**Rattus norvegicus Cyclin-T1 (Ccnt1)**

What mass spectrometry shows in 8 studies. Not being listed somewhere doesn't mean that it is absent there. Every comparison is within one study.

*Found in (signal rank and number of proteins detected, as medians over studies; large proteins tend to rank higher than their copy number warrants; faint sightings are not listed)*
- cultured neuronal cells: #1700 of 6300 (1 study)
- INS-1 cells: #2500 of 5000 (1 study)
- INS-1E cells: #3600 of 10000 (1 study)
- R28 cells: #2600 of 4200 (1 study)
- Sertoli cells: #2700 of 4400 (1 study)
- primitive heart tube: #3700 of 7100 (1 study)
- heart: #4100 of 6700 (1 study)
- heart primordium: #4300 of 7200 (1 study)
- neurointermediate lobe of pituitary: #5000 of 7800 (1 study)

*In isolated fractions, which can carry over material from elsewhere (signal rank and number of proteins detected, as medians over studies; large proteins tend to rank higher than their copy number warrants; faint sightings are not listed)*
- INS-1E cells, membranes: #1900 of 9300 (1 study)
- INS-1E cells, nucleus: #2300 of 9300 (1 study)

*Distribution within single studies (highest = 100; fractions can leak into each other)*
- fractions of INS-1E cells: membranes 100, nucleus 88, whole 42, cytoplasm 15

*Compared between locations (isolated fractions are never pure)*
- Rattus norvegicus INS-1E cells; cytoplasm vs total lysate: 3.7-fold lower (n=3)
- Rattus norvegicus INS-1E cells; membrane fraction vs total lysate: 2-fold higher (n=3)
- Rattus norvegicus INS-1E cells; nucleus vs total lysate: 2-fold higher (n=3)